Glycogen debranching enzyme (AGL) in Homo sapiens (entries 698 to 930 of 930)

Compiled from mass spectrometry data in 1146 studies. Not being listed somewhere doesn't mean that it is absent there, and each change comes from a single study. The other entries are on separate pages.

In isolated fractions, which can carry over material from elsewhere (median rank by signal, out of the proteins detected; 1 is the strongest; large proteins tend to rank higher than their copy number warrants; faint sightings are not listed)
* primary hepatocytes, culture medium	rank 200 of 870 (1 study)
* MDA-MB-231 cells, culture medium	rank 380 of 3000 (1 study)
* MDA-MB-231 cells, exosomes	rank 160 of 530 (1 study)
* retina, extracellular vesicles	rank 260 of 1300 (1 study)
* HPDE cells, culture medium	rank 340 of 2000 (1 study)
* fibroblasts, cytosol (Homo sapiens with Murine respirovirus)	rank 590 of 5900 (1 study)
* metastatic melanoma tissue, extracellular vesicles	rank 610 of 6000 (1 study)
* MHCCLM3 cells, extracellular vesicles	rank 310 of 1500 (1 study)
* Huh7 cells, cytoplasm	rank 630 of 5700 (1 study)
* fibroblasts, cytosol	rank 650 of 6100 (1 study)
* skeletal muscle, mitochondria-enriched fraction	rank 280 of 1100 (1 study)
* HEK293T cells, FUS droplets	rank 440 of 2400 (1 study)
* rhabdomyosarcoma cells, membranes	rank 630 of 4500 (1 study)
* Expi293F cells, extracellular vesicles	rank 500 of 2900 (1 study)
* LS1034 cells, culture medium	rank 730 of 5700 (1 study)
* glioblastoma cells, culture medium	rank 490 of 2300 (1 study)
* K562 cells, NP-40-soluble fraction	rank 760 of 5400 (1 study)
* MDA-MB-468 cells, culture medium	rank 510 of 2400 (1 study)
* MIHA cells, extracellular vesicles	rank 440 of 1800 (1 study)
* liver, RIPA-soluble fraction	rank 510 of 2200 (1 study)
* NCCIT cells, membranes	rank 640 of 3400 (1 study)
* appendix, lysosome-enriched fraction	rank 520 of 2100 (1 study)
* neutrophils, cytosol	rank 450 of 1500 (1 study)
* fibroblasts, organelles	rank 980 of 6700 (1 study)
* HEK293 cells, cytosol	rank 720 of 3500 (1 study)
* MCF-7 cells, extracellular vesicles	rank 560 of 2000 (1 study)
* Jurkat cells, extracellular vesicles	rank 860 of 4600 (1 study)
* seminal plasma, extracellular vesicles	rank 640 of 2200 (1 study)
* HCT116 cells, culture medium	rank 660 of 2400 (1 study)
* KM12L4a cells, culture medium	rank 810 of 2700 (1 study)
* angular gyrus, Sarkosyl-soluble fraction	rank 1100 of 4000 (1 study)
* fibroblasts, organelles (Homo sapiens with Murine respirovirus)	rank 1400 of 6700 (1 study)
* nasal epithelial cells, mucus	rank 1100 of 4000 (1 study)
* HEK293F cells, cytoplasm	rank 1400 of 5700 (1 study)
* HBEC34-KT cells, culture medium	rank 1300 of 5000 (1 study)
* cerebral cortex, microvessels	rank 1700 of 6100 (1 study)
* engineered vascular tissue, soluble extract	rank 2300 of 8100 (1 study)

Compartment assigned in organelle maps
* cytosol	NCI-H1975 cells, NCI-H2009 cells, NCI-H727 cells, HEK293 cells, iNeurons

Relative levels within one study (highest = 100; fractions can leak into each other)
* RERF-LC-KJ cells 100, ABC-1 cells 6
* HCC70 cells 100, HCC1937 cells 90, SK-BR-3 cells 86, HCC1569 cells 70, down to BT-549 cells 47
* HCC38 cells 100, HCC1419 cells 90, T47D cells 66, BT-20 cells 65, down to SUM149PT cells 42
* hepatocytes 100, hepatic stellate cells 1, Kupffer cells 1, liver sinusoidal endothelial cells 1
* HEL92.1.7 cells 100, SET-2 cells 81, SKM-1 cells 73, SD-1 cells 71, down to Kasumi-1 cells 5
* A375 cells 100, G-361 cells 100, SK-MEL-1 cells 86, SK-MEL-3 cells 51, down to SH-4 cells 46
* KARPAS-45 cells 100, TALL-104 cells 80, Jurkat cells 74, CCRF-SB cells 72, down to REH cells 20
* COR-L24 cells 100, KYSE-270 cells 30, SU.86.86 cells 8, TT cells 3
* 2102Ep cells 100, embryonic stem cells 72, foreskin fibroblasts 5
* HEK293T cells 100, CAL-33 cells 65, Jurkat cells 64, SK-N-AS cells 29
* HEK293T cells 100, HCT116 cells 61, U2OS cells 35, RPE1 cells 28
* HuH-1 cells 100, HuH-6 cells 78, Huh7 cells 54, PLC/PRF/5 cells 51, down to HLF cells 13
* A431 cells 100, Jurkat cells 36, LPS141 cells 33, K562 cells 32, down to SK-MEL-147 cells 8
* HPAC cells 100, Panc 10.05 cells 62, AsPC-1 cells 54, MIA PaCa-2 cells 21, down to SW1990 cells 17
* RKO cells 100, HEK293 cells 79, Jurkat cells 73, K562 cells 71, down to MCF7 cells 16
* HuH-1 cells 100, Huh-6 cells 78, Huh7 cells 54, PLC/PRF/5 cells 50, down to HLF cells 13
* NCI-H1437 cells culture medium 100, NCI-H1975 cells culture medium 54, NCI-H23 cells culture medium 36
* KURAMOCHI cells 100, CaOV3 cells 46, NIH:OVCAR-3 cells 41, IGROV1 cells 36, down to ES-2 cells 20
* NOMO-1 cells 100, MOLM-16 cells 83, K562 cells 47
* fractions of HEK293T cells: microsomes 100, whole 59, REEP5-positive ER membrane vesicles 51
* fractions of HEK293T cells: microsomes 100, SEC61b-positive ER membrane vesicles 73, whole 45

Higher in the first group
* osteogenic induction for 14 days vs growth medium (day 0), mock control cells [human ASC/TERT1 adipose-derived mesenchymal stem cells carrying an empty vector]: 1.7x (n=3)
* osteogenic induction for 14 days vs growth medium (day 0), control shRNA cells [human ASC/TERT1 adipose-derived mesenchymal stem cells carrying a control shRNA vector]: 1.7x (n=3)
* 7 days storage vs immediate processing, citrate tube [large extracellular vesicles isolated from blood plasma of healthy adults]: 13x (n=3)
* SARS-CoV-2 infection (24 h) vs mock [human Calu-3 cells]: 1.5x (n=3)
* day 70 vs day 0 of differentiation [human cerebral organoids derived from stem cells]: 1.4x (n=4)
* day 120 vs day 0 of differentiation [human cerebral organoids derived from stem cells]: 1.6x (n=4)
* cysteine vs untreated [human cultured cells]: 1.6x (n=3)
* 30 days of differentiation vs undifferentiated stem cells [human neocortex-derived neuroepithelial stem cell cultures]: 1.7x (n=3)
* 90 days of differentiation vs undifferentiated stem cells [human neocortex-derived neuroepithelial stem cell cultures]: 1.7x (n=3)
* 120 days of differentiation vs undifferentiated stem cells [human neocortex-derived neuroepithelial stem cell cultures]: 1.7x (n=2)
* embryoid body differentiation vs undifferentiated stem cells [embryoid bodies differentiated from human HS980 embryonic stem cells vs human HS980 embryonic stem cells]: 1.3x (n=3)
* gefitinib-resistant HCC827/GR vs parental HCC827 [human HCC827 lung adenocarcinoma cells]: 1.6x (n=3)
* BRG1 knockout after 8 months vs early time point [human HCT116 colorectal cancer cells]: 1.4x (n=2)
* MG132 vs DMSO in cysteine-free medium [human HEK293T cells]: 2.3x (n=4)
* MLN4924 vs DMSO in cysteine-free medium [human HEK293T cells]: 1.6x (n=4)
* day 12 of hepatogenic differentiation vs day 0 undifferentiated [human induced pluripotent stem cells undergoing hepatogenic differentiation]: 3.4x (n=4)
* day 12 of HC3X differentiation vs day 0 undifferentiated [human induced pluripotent stem cells undergoing hepatogenic differentiation]: 4.2x (n=4)
* day 20 of HC3X differentiation vs day 0 undifferentiated [human induced pluripotent stem cells undergoing hepatogenic differentiation]: 3.1x (n=4)
* HNF4A DNA-binding domain deletion vs wild type, at day 9 [hepatic progenitor cells (day 9 of differentiation) derived from human embryonic stem cells]: 2.2x (n=4)
* HNF4A SUMO consensus motif mutant (K365R, D367A) vs wild type, at day 9 [hepatic progenitor cells (day 9 of differentiation) derived from human embryonic stem cells]: 1.6x (n=4)
* testosterone, follistatin and myokine cocktail combined vs untreated [human embryonic stem cell-derived skeletal muscle myotubes (GENEA016 line) differentiated in culture]: 1.8x (n=3)
* follistatin vs untreated [human embryonic stem cell-derived skeletal muscle myotubes (GENEA016 line) differentiated in culture]: 1.8x (n=3)
* PSTK knockout vs wild type [human HT-1080 cells]: 1.8x (n=5)
* ionizing radiation-induced senescence vs proliferating cells [human hTERT RPE-1 retinal pigment epithelial cells]: 2.3x (n=4)
* serum starvation (0.01% FBS, 1 day) vs complete medium [proliferative early-passage human IMR90 lung fibroblasts]: 1.8x (n=3)
* induced hepatocytes vs iPSCs, both control [induced hepatocytes differentiated from human iPSCs in culture vs human induced pluripotent stem cells]: 2.3x (n=5)
* Ngn2-induced neurons (18 days) vs hiPSCs [human hiPSC-derived Ngn2-induced neurons vs human hiPSCs]: 1.7x (n=2)
* day 1 vs day 0 of neuronal differentiation [H9 human embryonic stem cells differentiating into induced neurons by NGN2 induction]: 1.3x (n=2)
* day 2 vs day 0 of neuronal differentiation [H9 human embryonic stem cells differentiating into induced neurons by NGN2 induction]: 1.4x (n=2)
* 9 days of differentiation vs undifferentiated iPSCs [human iPSC-derived NGN2-induced glial-free excitatory neurons (igNeurons) differentiated from iPSCs]: 4.7x (n=3)
* day 40 neurons vs undifferentiated iPSCs [human iPSC-derived NGN2-induced glial-free excitatory neurons (igNeurons) differentiated from iPSCs]: 6.8x (n=3)
* day 60 vs day 5 of maturation, wild type [human iPSC-derived cardiomyocytes]: 2.6x (n=3)
* day 60 vs day 5 of maturation, cTnC D65A mutant [human iPSC-derived cardiomyocytes]: 3.9x (n=3)
* day 17 of differentiation vs day 0 [human induced pluripotent stem cells differentiated into keratinocytes in culture]: 1.7x (n=5)
* day 4 of differentiation vs day 0 iPSCs [human Ff-I01 iPSCs differentiated into hepatocyte-like cells in 2D culture]: 3.3x (n=2)
* day 7 of differentiation vs day 0 iPSCs [human Ff-I01 iPSCs differentiated into hepatocyte-like cells in 2D culture]: 1.8x (n=3)
* day 9 of differentiation vs day 0 iPSCs [human Ff-I01 iPSCs differentiated into hepatocyte-like cells in 2D culture]: 2.9x (n=3)
* day 11 of differentiation vs day 0 iPSCs [human Ff-I01 iPSCs differentiated into hepatocyte-like cells in 2D culture]: 3.3x (n=3); this study has 3 more such comparisons
* chromophobe renal cell carcinoma tumour vs adjacent healthy kidney tissue [adjacent non-tumour kidney tissue from patients with chromophobe renal cell carcinoma]: 3.6x (n=10)
* differentiation day 2 (48 h) vs proliferating myoblasts (day -1) [immortalized human KM155C25 skeletal muscle satellite cells]: 1.3x (n=3)
* differentiation day 3 (72 h) vs proliferating myoblasts (day -1) [immortalized human KM155C25 skeletal muscle satellite cells]: 1.9x (n=3)
* differentiation day 4 (96 h) vs proliferating myoblasts (day -1) [immortalized human KM155C25 skeletal muscle satellite cells]: 2.4x (n=3)
* hepatocellular carcinoma vs intrahepatic cholangiocarcinoma on normal liver [fresh-frozen tumour tissue from patients with liver or bile duct cancers]: 4.4x (n=6)
* fibrotic honeycomb airways vs non-fibrotic control airways [airway cells laser-microdissected from human lung tissue sections]: 1.6x (n=6)
* M1 macrophages vs monocytes [monocyte-derived myeloid cells from healthy human blood donors vs monocytes from healthy human blood donors]: 2x (n=3)
* palbociclib (7 days) vs DMSO, in serum-containing medium [human MDA-MB-231 breast cancer cells]: 1.5x (n=2)
* palbociclib (7 days) vs DMSO, serum-free medium for the last 24 h [human MDA-MB-231 breast cancer cells]: 1.4x (n=3)
* MDA-MB-231 triple-negative breast cancer cells vs non-tumorigenic MCF-10A cells [human MDA-MB-231 breast cancer cells vs human MCF-10A breast epithelial cells]: 3.3x (n=9)
* 100 nM crenolanib vs DMSO control [extracellular vesicles secreted by human MOLM-14 acute myeloid leukemia cells]: 1.5x (n=3)
* 10 nM crenolanib plus 50 nM HPI-1 vs DMSO control [extracellular vesicles secreted by human MOLM-14 acute myeloid leukemia cells]: 1.5x (n=3)
* IGF1 supplementation vs none, day 9 of differentiation [primary human myotubes differentiated in culture from skeletal muscle myoblasts in serum-free medium]: 1.6x (n=4)
* IGF1 supplementation vs none, day 10 of differentiation [primary human myotubes differentiated in culture from skeletal muscle myoblasts in serum-free medium]: 1.7x (n=4)
* day 10 vs day 1 of differentiation, with IGF1 [primary human myotubes differentiated in culture from skeletal muscle myoblasts in serum-free medium]: 2.4x (n=4)
* ONECUT2 induction with doxycycline vs uninduced [human NCI-H510 small cell lung cancer cells with doxycycline-inducible ONECUT2]: 1.8x (n=4)
* RMC-7977 (168 h) vs DMSO [human PANC-1 pancreatic cancer cells]: 1.5x (n=3)
* day 3 vs day 0 of neuronal induction, 2D culture [human ReNcell neural stem cells differentiated into neurons]: 1.4x (n=2)
* day 8 vs day 0 of neuronal induction, 2D culture [human ReNcell neural stem cells differentiated into neurons]: 2x (n=2)
* day 18 vs day 0 of neuronal induction, 2D culture [human ReNcell neural stem cells differentiated into neurons]: 2.3x (n=2)
* day 18 vs day 0 of neuronal induction, 3D culture [human ReNcell neural stem cells differentiated into neurons]: 1.3x (n=2)
* palbociclib 6 days vs 2 days [human RPE1 cells arrested in G1 with palbociclib]: 1.3x (n=3)
* 10 µM TBBPA vs DMSO (4 days) [in vitro differentiated human SGBS adipocytes]: 1.6x (n=4)
* 10 µM TCBPA vs DMSO (4 days) [in vitro differentiated human SGBS adipocytes]: 1.5x (n=4)
* retinoic acid (7 days) vs vehicle [human SH-SY5Y neuroblastoma cells]: 2.8x (n=3)
* periprosthetic joint infection vs non-infectious arthroplasty failure [sonicate fluid from arthroplasty components removed at revision surgery from people]: 7.1x (n=24)
* TNF plus cycloheximide (24 h) vs before treatment [culture supernatant of human THP-1 cells]: 1.6x (n=4)

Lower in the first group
* dBET6-resistant vs parental [human A1847 ovarian cancer cells]: 2.7x (n=4)
* thalidomide-degrader-resistant vs parental [human A1847 ovarian cancer cells]: 1.6x (n=4)
* CR-1-31-B (10 nM, 36 h) vs DMSO [human A375 melanoma cells]: 1.8x (n=4)
* BRAF-inhibitor-resistant A375R vs parental A375, both DMSO-treated [BRAF-inhibitor-resistant human A375R melanoma cells selected with PLX4032 vs human A375 melanoma cells]: 1.6x (n=4)
* Crohn's disease affected area vs control [ascending colon biopsies from pediatric patients]: 1.9x (n=32)
* EBV infection (2 days) vs uninfected [primary B cells isolated from human peripheral blood and cultured]: 1.3x (n=3)
* EBV infection (4 days) vs uninfected [primary B cells isolated from human peripheral blood and cultured]: 1.9x (n=3)
* EBV infection (7 days) vs uninfected [primary B cells isolated from human peripheral blood and cultured]: 2x (n=3)
* EBV infection (14 days) vs uninfected [primary B cells isolated from human peripheral blood and cultured]: 1.7x (n=3)
* EBV infection (28 days) vs uninfected [primary B cells isolated from human peripheral blood and cultured]: 1.6x (n=3)
* adipogenic differentiation (14 days) vs undifferentiated [human bone marrow-derived mesenchymal stromal cells expanded in culture]: 2x (n=5)
* BT-549 triple-negative breast cancer cells vs non-tumorigenic MCF-10A cells [human BT-549 breast cancer cells vs human MCF-10A breast epithelial cells]: 1.5x (n=9)
* RS-35d (20 µM, 24 h) vs DMSO vehicle [human BxPC-3 pancreatic ductal adenocarcinoma cells]: 1.9x (n=3)
* development group (neonates and infants) vs children and adults [brain microvessels isolated from post-mortem human cortex]: 2.6x (n=10)
* primary colorectal cancer tumour vs normal colon tissue [formalin-fixed paraffin-embedded tissue from colorectal cancer patients]: 1.7x (n=16)
* primary colorectal carcinoma vs normal adjacent mucosa [colon tissue of patients with metastatic colorectal cancer]: 2.3x (n=4)
* colorectal cancer tumor vs adjacent normal tissue [colon tissue from colorectal cancer patients]: 1.6x (n=45)
* cortical organoids (BrainPhys medium) vs undifferentiated iPSCs [10-week cortical organoids differentiated from human induced pluripotent stem cells vs human induced pluripotent stem cells (UCLiOO017-A-1 line)]: 1.6x (n=3)
* embryoid bodies vs iPSCs [embryoid bodies differentiated from human hi12 iPSCs vs human hi12 induced pluripotent stem cells]: 1.3x (n=3)
* orthochromatic stage vs polychromatophilic stage [FACS-sorted erythroid cells from in vitro differentiation of human CD34+ hematopoietic stem and progenitor cells]: 1.5x (n=4)
* invasive carcinoma vs FOXJ1-negative epithelium [laser-microdissected epithelial cells from human fallopian tube lesions and high-grade serous carcinoma]: 1.6x (n=6)
* IFNα2a vs untreated, in USP18 knockout [human HAP1 cells]: 1.6x (n=3)
* NAA30 knockout vs wild type [human HAP1 cells]: 3.5x (n=4)
* NAA35 knockout vs wild type [human HAP1 cells]: 19x (n=4)
* NAA38 knockout vs wild type [human HAP1 cells]: 24x (n=4)
* serum-free substitute vs fetal bovine serum at seeding, 1 week culture [3D spheroids of primary human hepatocytes]: 1.9x (n=4)
* serum-free substitute vs fetal bovine serum at seeding, 2 weeks culture [3D spheroids of primary human hepatocytes]: 1.6x (n=4)
* narciclasine (24 h) vs DMSO [human HMC3 microglial cells]: 1.9x (n=3)
* Torin2 (24 h) vs DMSO [human HMC3 microglial cells]: 1.8x (n=3)
* day 7 vs day 0 of differentiation [human imBMEP-A immortalized bone marrow erythroid progenitor cells]: 2.1x (n=8)
* day 7 of neuronal differentiation vs undifferentiated iPSCs [human KOLF2.1J iPSCs differentiated into neurons in culture]: 2.4x (n=5)
* day 10 of neuronal differentiation vs undifferentiated iPSCs [human KOLF2.1J iPSCs differentiated into neurons in culture]: 2.3x (n=5)
* day 14 of neuronal differentiation vs undifferentiated iPSCs [human KOLF2.1J iPSCs differentiated into neurons in culture]: 1.7x (n=5)
* imatinib-resistant ImR vs parental K562, both drug-free [human K562 chronic myeloid leukemia cells and their imatinib-resistant derivative ImR]: 1.5x (n=4)
* hepatocellular carcinoma tumor vs adjacent non-tumor tissue [liver tissue from patients with hepatocellular carcinoma]: 9x (n=124)
* hepatocellular carcinoma tumor vs matched adjacent non-tumor tissue [liver tissue of hepatocellular carcinoma patients]: 5.1x (n=8)
* lymphocyte-rich hepatocellular carcinoma vs adjacent normal tissue [formalin-fixed paraffin-embedded liver tissue from patients with hepatocellular carcinoma]: 3.1x (n=13)
* hepatocellular carcinoma tumor vs adjacent non-tumorous liver [immune cell-depleted cell pellets (tumor, hepatocyte and stromal cells) from liver tissue of patients with hepatocellular carcinoma]: 6.7x (n=29)
* severe alcohol-related hepatitis vs healthy liver [RIPA-soluble protein fraction of human liver tissue]: 4.6x (n=11)
* alcohol-related cirrhosis vs healthy liver [RIPA-soluble protein fraction of human liver tissue]: 2.2x (n=11)
* severe alcohol-related hepatitis vs alcohol-related cirrhosis [RIPA-soluble protein fraction of human liver tissue]: 2x (n=12)
* severe alcohol-related hepatitis vs healthy liver [RIPA-insoluble protein fraction of human liver tissue]: 4.9x (n=11)
* severe alcohol-related hepatitis vs alcohol-related cirrhosis [RIPA-insoluble protein fraction of human liver tissue]: 2.8x (n=11)
* LNCaP prostate cancer cells vs benign RWPE-1 cells, both in MEM [human LNCaP prostate cancer cells vs human RWPE-1 benign prostate epithelial cells]: 2.1x (n=3)
* tamoxifen-resistant (TAMR) vs parental, both serum-starved and unstimulated [human MCF7 breast cancer cells]: 1.8x (n=3)
* tamoxifen-resistant (TAMR) cells with 4-hydroxytamoxifen vs parental cells in normal medium [human MCF7 breast cancer cells]: 1.6x (n=3)
* neural progenitor cells vs pluripotent stem cells [neural progenitor cells differentiated from human induced pluripotent stem cells vs human induced pluripotent stem cells]: 3.2x (n=6)
* day 59 duct-like organoids vs day 13 pancreatic progenitors [pancreatic cells differentiated in vitro from human embryonic stem cell line HUES8]: 1.3x (n=3)
* 500 nM brequinar (7 days) vs DMSO [human PaTu-8902 pancreatic cancer cells]: 1.5x (n=3)
* PC3 prostate cancer cells vs benign RWPE-1 cells, both in MEM [human PC3 prostate cancer cells vs human RWPE-1 benign prostate epithelial cells]: 1.8x (n=3)
* rosiglitazone vs DMSO (8 days) [in vitro differentiated human SGBS adipocytes]: 1.5x (n=3)
* 10 µM TBBPS vs DMSO (8 days) [in vitro differentiated human SGBS adipocytes]: 1.7x (n=4)
* 10 µM TCBPS vs DMSO (8 days) [in vitro differentiated human SGBS adipocytes]: 1.6x (n=4)
* differentiated vs undifferentiated, wild type [human SH-SY5Y neuroblastoma cells]: 1.9x (n=3)
* FB23-2 (8 µM, 24 h) vs DMSO [patient-derived SU-DIPGXIII diffuse midline glioma cells]: quantified only in DMSO control (n=3)
* oxaliplatin vs untreated, both with OGT knockdown [human SW620 colorectal cancer cells]: 3.6x (n=3)
* CPSF6 knockdown vs non-silencing control, both at 37 °C [human U-2 OS osteosarcoma cells]: 1.8x (n=4)
* CPSF6 knockdown vs non-silencing control, both at 32 °C [human U-2 OS osteosarcoma cells]: 1.8x (n=4)
* TA shRNA knockdown vs no knockdown, both with doxycycline for 9 days [human WaGa Merkel cell carcinoma cells]: 1.8x (n=3)

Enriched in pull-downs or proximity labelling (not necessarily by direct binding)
* 3xFLAG-AMBRA1 pull-down vs 3xFLAG alone [anti-FLAG pull-downs from human BT-16 atypical teratoid rhabdoid tumor cells]: 2.1x (n=5)
* APEX2-ULK1 vs APEX2 alone, both with non-targeting siRNA [APEX2 proximity-labelling streptavidin pull-downs from human HEK293 Flp-In T-REx cells]: 3.3x (n=3)
* APEX2-ULK1 vs APEX2 alone, both with FIP200 siRNA [APEX2 proximity-labelling streptavidin pull-downs from human HEK293 Flp-In T-REx cells]: 2.5x (n=3)
* APEX-ABCC4 vs knockout cells without APEX construct, DMSO-treated [streptavidin pull-downs of APEX-ABCC4 proximity labeling in ABCC4-knockout HEK293 cells]: quantified only in ABCC4 DMSO (n=2)
* CPOX-HA pull-down vs mock [anti-HA pull-downs from human HEK293 cells]: 9.4x (n=4)
* TwinStrep-AMPK alpha1 pull-down vs vector control pull-down [Strep affinity pull-downs from human HEK293T cells]: 5.4x (n=3)
* PSMC2-BirA* pull-down vs BirA* alone [streptavidin pull-downs from human HEK293T (Flp-In T-REx 293) cells with tetracycline-induced expression of the biotin ligase BirA*, grown with biotin]: 3.8x (n=4)
* FLAG-USP19 pull-down vs FLAG-MXRA8 pull-down [anti-FLAG pull-downs from human HEK293T cells]: 3.2x (n=4)
* AIFM1-HA pull-down vs mock [anti-HA pull-downs from human HEK293T AIFM1 knockout cells]: quantified only in AIFM1-HA (n=4)
* NUDT5 Y74F-3xFlag pull-down vs untagged control pull-down [anti-FLAG pull-downs from human HEK293T cells]: 3.3x (n=3, technical repeats)
* anti-Migfilin pull-down vs control IgG pull-down [anti-Migfilin or control IgG immunoprecipitates from human KP4 pancreatic cancer cells]: quantified only in Migfilin IP (n=3)
* His6-Max pull-down vs His6-GFP control pull-down [His6-tagged bait pull-downs on m-IMAC columns from human MCF-7 cell lysate]: 3.3x (n=3, technical repeats)
* TLR7 probe vs IgG control [streptavidin pull-downs of cell-surface proximity-labelled human MEL562 melanoma cells]: 12x (n=3)
* Flag-Tet2CD pull-down vs empty vector pull-down [anti-FLAG pull-downs from human SW480 colon cancer cells]: quantified only in SW480 Tet2CD (n=3, technical repeats)
* APEX2-ULK1 wild type vs APEX2 alone, both tethered to mitochondria [APEX2 proximity-labelling streptavidin pull-downs from human U2OS Flp-In T-REx cells expressing mitochondria-anchored FRB-FIS1]: 3.2x (n=3)

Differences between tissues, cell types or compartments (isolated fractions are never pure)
* embryonal carcinoma cells vs foreskin fibroblasts [Homo sapiens]: 18x higher (n=3)
* blood outgrowth endothelial cells vs umbilical vein endothelial cells, both untreated [Homo sapiens]: 1.8x higher (n=3)
* immune-enriched vs tumor-enriched cellular neighborhood [archival FFPE triple-negative breast cancer tissue, laser-microdissected cellular neighborhoods]: 1.6x lower (n=4)
* nucleus vs cytosol, resting cells [Homo sapiens CD4+ T cells]: 4.5x lower (n=3)
* membrane/organelle fraction vs cytosol, resting cells [Homo sapiens CD4+ T cells]: 3.4x lower (n=3)
* nucleus vs cytoplasm in mock-infected cells [Homo sapiens cultured cells]: 39x lower (n=4)
* embryonic stem cells vs foreskin fibroblasts [Homo sapiens]: 14x higher (n=3)
* fibroblasts vs iPSCs [Homo sapiens]: 1.3x lower (n=3)
* nuclear vs cytoplasmic fraction, mock-infected [Homo sapiens foreskin fibroblasts]: 3.7x lower (n=3)
* HCT116 vs HCT15 cells, both with BSA vehicle [Homo sapiens]: 2.3x higher (n=6)
* nuclear fraction vs cytoplasmic fraction [Homo sapiens HEK293F cells]: 5.8x lower (n=4)
* microsomes vs cell lysate [human HEK293T cells expressing cleavable epitope-tagged REEP5]: 1.7x higher (n=3)
* microsomes vs cell lysate [human HEK293T cells expressing cleavable epitope-tagged SEC61b]: 2.1x higher (n=3)
* hepatic stellate cells vs hepatocytes [Homo sapiens]: 110x lower (n=3)
* Huh-7 Lunet hepatoma cells vs HEK293 cells [Homo sapiens]: 5.1x lower (n=4)
* HUVECs vs iPSCs [Homo sapiens]: 2.3x lower (n=3)
* neurites vs somata, wild-type ZNF804A [Homo sapiens iPSC-derived cortical neurons]: 1.7x higher (n=5)
* KURAMOCHI vs OVSAHO cells [Homo sapiens]: 3.4x higher (n=6)
* KURAMOCHI vs NIHOVCAR3 cells [Homo sapiens]: 2.4x higher (n=6)
* KURAMOCHI vs CAOV3 cells [Homo sapiens]: 2.1x higher (n=6)
* CD44-negative GLAST-negative oligodendrocyte-like cells vs CD44-positive GLAST-positive astrocyte-like cells [sorted cells of the IDH1-mutant astrocytoma-derived line LGG275 after growth factor withdrawal]: 1.9x lower (n=3)
* liver sinusoidal endothelial cells vs hepatocytes [Homo sapiens]: 720x lower (n=3)
* low-density vs normal-density neutrophils, both after surgery [Homo sapiens]: 2.4x lower (n=4)
* RKO cells vs iPSCs [Homo sapiens]: 1.6x higher (n=3)
* type II vs type I fibers, before training [Homo sapiens skeletal muscle]: 1.5x higher (n=12)
* fast-twitch vs slow-twitch fibers, before training [Homo sapiens skeletal muscle fibers]: 1.7x higher (n=5)
* type 2 vs type 1 fibres, before training [Homo sapiens]: 1.6x higher (n=5)

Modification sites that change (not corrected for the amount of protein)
* K1358 acetylation (P35573): HDAC3 knockout with catalytically inactive HDAC3 vs wild type [human HAP1 cells]: 1.8x lower (n=3)
* K1406 acetylation (P35573): HDAC3 knockout with catalytically inactive HDAC3 vs wild type [human HAP1 cells]: 2.1x lower (n=3)
* K1482 acetylation (P35573): HDAC3 knockout with catalytically inactive HDAC3 vs wild type [human HAP1 cells]: 1.8x lower (n=3)
* K17 acetylation (P35573): HDAC3 knockout with catalytically inactive HDAC3 vs wild type [human HAP1 cells]: 1.6x lower (n=3)
* K191 acetylation (P35573): HDAC3 knockout with catalytically inactive HDAC3 vs wild type [human HAP1 cells]: 1.7x lower (n=3)
* K203 acetylation (P35573): HDAC3 knockout with catalytically inactive HDAC3 vs wild type [human HAP1 cells]: 2x lower (n=3)
* K707 acetylation (P35573): HDAC3 knockout with catalytically inactive HDAC3 vs wild type [human HAP1 cells]: 2x lower (n=3)
* K755 acetylation (P35573): HDAC3 knockout with catalytically inactive HDAC3 vs wild type [human HAP1 cells]: 1.6x lower (n=3)